Title: Protein changes in glycerol-evolved versus parental wine yeast (Saccharomyces cerevisiae) grown in a glycerol–phenylalanine–threonine medium

A diploid wine yeast was evolved in the laboratory in a medium based on glycerol, phenylalanine and threonine, a model-designed environment in which faster growth was expected to be coupled to pathways feeding aromatic aroma compounds. Single-colony isolates from the evolved lineages grew faster in this medium than the parent. Here, evolved isolates and the parental strain were grown side by side in the same glycerol medium and their whole-cell proteomes were compared.

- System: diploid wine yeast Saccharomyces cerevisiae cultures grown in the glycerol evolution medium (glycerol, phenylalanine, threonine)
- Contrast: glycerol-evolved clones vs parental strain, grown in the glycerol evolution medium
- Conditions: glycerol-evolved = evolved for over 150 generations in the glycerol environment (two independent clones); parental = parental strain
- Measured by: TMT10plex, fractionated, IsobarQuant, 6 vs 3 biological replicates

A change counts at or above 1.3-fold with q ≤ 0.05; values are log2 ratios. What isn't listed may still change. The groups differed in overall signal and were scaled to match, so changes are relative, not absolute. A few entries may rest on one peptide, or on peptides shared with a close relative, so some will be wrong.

Of 3583 proteins tested, 26 were higher and 43 lower in “glycerol-evolved” than in “parental”.

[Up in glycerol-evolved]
- HXT6, High-affinity hexose transporter HXT6 [P39003] — +3.0, 6/6 agree
- BIO2, Biotin synthase, mitochondrial [P32451] — +2.2, 6/6 agree
- COX13, Cytochrome c oxidase subunit 13, mitochondrial [P32799] — +2.1, 6/6 agree
- YHB1, Flavohemoprotein [P39676] — +1.8, 6/6 agree
- ECM19, Protein ECM19 [Q06011] — +1.8, 6/6 agree
- CLD1, Cardiolipin-specific deacylase 1, mitochondrial [P53264] — +1.6, 6/6 agree
- COX5A, Cytochrome c oxidase subunit 5A, mitochondrial [P00424] — +1.6, 6/6 agree
- STF2, ATPase-stabilizing factor 15 kDa protein [P16965] — +1.6, 6/6 agree
- COX9, Cytochrome c oxidase subunit 9, mitochondrial [P07255] — +1.5, 6/6 agree
- COX2, Cytochrome c oxidase subunit 2 [P00410] — +1.4, 6/6 agree
- FMP23, Protein FMP23, mitochondrial [P38231] — +1.4, 6/6 agree
- COX1, Cytochrome c oxidase subunit 1 [P00401] — +1.4, 6/6 agree
- CYB2, L-lactate dehydrogenase (cytochrome) [P00175] — +1.3, 6/6 agree
- COX4, Cytochrome c oxidase subunit 4, mitochondrial [P04037] — +1.3, 6/6 agree
- COX8, Cytochrome c oxidase subunit 8, mitochondrial [P04039] — +1.2, 6/6 agree
- ERG4, Delta(24(24(1)))-sterol reductase ERG4 [P25340] — +1.2, 6/6 agree
- COQ3, Ubiquinone biosynthesis O-methyltransferase, mitochondrial [P27680] — +1.2, 6/6 agree
- DLD1, D-lactate dehydrogenase [cytochrome] 1, mitochondrial [P32891] — +1.2, 6/6 agree
- SDH4, Succinate dehydrogenase [ubiquinone] cytochrome b small subunit, mitochondrial [P37298] — +1.2, 6/6 agree
- PNT1, Pentamidine resistance factor, mitochondrial [P38969] — +1.0, 6/6 agree
- MTC3, Maintenance of telomere capping protein 3, mitochondrial [P53077] — +1.0, 6/6 agree
- GEP7, Genetic interactor of prohibitin 7, mitochondrial [P53171] — +1.0, 6/6 agree
- EFM5, Protein-lysine N-methyltransferase EFM5 [P53200] — +1.0, 6/6 agree
- DNM1, Dynamin-related protein DNM1 [P54861] — +0.9, 6/6 agree
- HEM2, Delta-aminolevulinic acid dehydratase [P05373] — +0.9, 6/6 agree
- YPR010C-A, UPF0495 protein YPR010C-A [A5Z2X5] — +0.9, 6/6 agree

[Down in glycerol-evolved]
- YDL218W, Uncharacterized membrane protein YDL218W [Q07629] — -3.9, 6/6 agree
- SPS100, Sporulation-specific wall maturation protein [P13130] — -3.6, 6/6 agree
- ERR1, Enolase-related protein 1 [P0CX10] — -2.9, 6/6 agree
- HEF3, Elongation factor 3B [P53978] — -2.4, 6/6 agree
- PDR10, ATP-dependent permease PDR10 [P51533] — -2.3, 6/6 agree
- SPS2, Sporulation-specific protein 2 [P08459] — -2.1, 6/6 agree
- PHM7, Phosphate metabolism protein 7 [Q12252] — -1.9, 6/6 agree
- ADY2, Accumulation of dyads protein 2 [P25613] — -1.8, 6/6 agree
- DBP1, ATP-dependent RNA helicase DBP1 [P24784] — -1.7, 6/6 agree
- YJL045W, Succinate dehydrogenase [ubiquinone] flavoprotein subunit 2, mitochondrial [P47052] — -1.7, 6/6 agree
- MSC1, Meiotic sister chromatid recombination protein 1 [Q03104] — -1.6, 6/6 agree
- YKL107W, Uncharacterized oxidoreductase YKL107W [P34251] — -1.5, 6/6 agree
- ALD2, Aldehyde dehydrogenase [NAD(P)+] 1 [P47771] — -1.5, 6/6 agree
- YJR096W, Uncharacterized oxidoreductase YJR096W [P47137] — -1.5, 6/6 agree
- SAM3, S-adenosylmethionine permease SAM3 [Q08986] — -1.5, 6/6 agree
- GND2, 6-phosphogluconate dehydrogenase, decarboxylating 2 [P53319] — -1.4, 6/6 agree
- ATG8, Autophagy-related protein 8 [P38182] — -1.4, 6/6 agree
- RPL15B, Large ribosomal subunit protein eL15B [P54780] — -1.3, 6/6 agree
- GAD1, Glutamate decarboxylase [Q04792] — -1.3, 6/6 agree
- YGR026W, Uncharacterized membrane protein YGR026W [P53217] — -1.3, 6/6 agree
- CCL1, Cyclin CCL1 [P37366] — -1.3, 6/6 agree
- YNR034W-A, Uncharacterized protein YNR034W-A [Q3E841] — -1.2, 6/6 agree
- ACS1, Acetyl-coenzyme A synthetase 1 [Q01574] — -1.2, 6/6 agree
- OPY1, Pleckstrin homology domain protein OPY1 [P38271] — -1.1, 6/6 agree
- TCB3, Tricalbin-3 [Q03640] — -1.1, 6/6 agree
- YMR114C, Abasic site processing protein YMR114C [Q04471] — -1.1, 6/6 agree
- YMR090W, UPF0659 protein YMR090W [Q04304] — -1.1, 6/6 agree
- RNY1, Ribonuclease T2-like [Q02933] — -1.1, 6/6 agree
- YHR033W, Uncharacterized protein YHR033W [P38690] — -1.1, 6/6 agree
- GLC3, 1,4-alpha-glucan-branching enzyme [P32775] — -1.1, 6/6 agree
- NGL3, Probable RNA exonuclease NGL3 [Q03210] — -1.1, 6/6 agree
- TPK2, cAMP-dependent protein kinase type 2 [P06245] — -1.0, 6/6 agree
- GLO1, Glyoxalase I [P50107] — -1.0, 6/6 agree
- FUN30, ATP-dependent helicase FUN30 [P31380] — -1.0, 6/6 agree
- GLO2, Hydroxyacylglutathione hydrolase, cytoplasmic isozyme [Q05584] — -1.0, 6/6 agree
- URA8, CTP synthase 2 [P38627] — -0.9, 6/6 agree
- YPL109C, ABC1 family protein YPL109C, mitochondrial [Q02981] — -0.9, 6/6 agree
- RAD51, DNA repair protein RAD51 [P25454] — -0.9, 6/6 agree
- RRP9, Ribosomal RNA-processing protein 9 [Q06506] — -0.8, 6/6 agree
- YNL115C, Uncharacterized vacuolar membrane protein YNL115C [P53925] — -0.8, 6/6 agree
- APE1, Vacuolar aminopeptidase 1 [P14904] — -0.8, 6/6 agree
- YAT2, Carnitine O-acetyltransferase YAT2 [P40017] — -0.8, 6/6 agree
- ECM14, Inactive metallocarboxypeptidase ECM14 [P38836] — -0.8, 6/6 agree

Many subunits of cytochrome c oxidase (COX1, COX2, COX4, COX5A, COX8, COX9, COX13) rise together with SDH4, COQ3 and the lactate dehydrogenases CYB2 and DLD1, pointing to a stronger respiratory chain in the evolved cells. Proteins linked to sporulation and wall maturation (SPS100, SPS2, ADY2) and acetate-handling enzymes ALD2 and ACS1 are lower. Isolates from this environment carry large copy-number changes, so some differences may reflect gene dosage rather than regulation. The six evolved replicates are repeat cultures of just two evolved clones, not six independent lineages.